**Drosophila melanogaster Pyridoxal-dependent decarboxylase domain-containing protein 1 (Dmel\CG1486) [Q9VRG8]**

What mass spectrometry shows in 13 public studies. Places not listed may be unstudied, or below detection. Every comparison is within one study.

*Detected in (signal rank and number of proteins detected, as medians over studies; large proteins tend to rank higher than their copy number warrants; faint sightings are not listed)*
- male accessory gland: #270 of 1500 (1 study)
- prepupa: #1700 of 6900 (1 study)
- midgut: #1200 of 2400 (1 study)
- whole body: #1800 of 4300 (2 studies, 1000 to 2700)
- head: #2300 of 5300 (3 studies, 1200 to 2800)
- larva: #2300 of 5100 (2 studies, 2000 to 2600)
- testis: #2700 of 5700 (1 study)

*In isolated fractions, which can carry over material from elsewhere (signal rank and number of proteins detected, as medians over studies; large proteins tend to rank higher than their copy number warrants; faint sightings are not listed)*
- L2-4 cells, cytoplasm: #790 of 3300 (1 study)

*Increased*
- P. entomophila infection (6 h) vs uninfected [dissected guts of adult male Drosophila melanogaster]: 1.8-fold (n=5)
- P. entomophila infection (16 h) vs uninfected [dissected guts of adult male Drosophila melanogaster]: 2-fold (n=5)
- P. entomophila infection (16 h) vs uninfected [dissected guts of adult female Drosophila melanogaster]: 2-fold (n=5)
- salm knockdown vs wild type [indirect flight muscles of adult Drosophila melanogaster]: 1.6-fold (n=2)

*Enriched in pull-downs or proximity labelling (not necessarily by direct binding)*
- anti-BRP immunoprecipitation vs IgG control [immunoprecipitates from synaptosome preparations of adult Drosophila melanogaster heads]: 10-fold (n=4)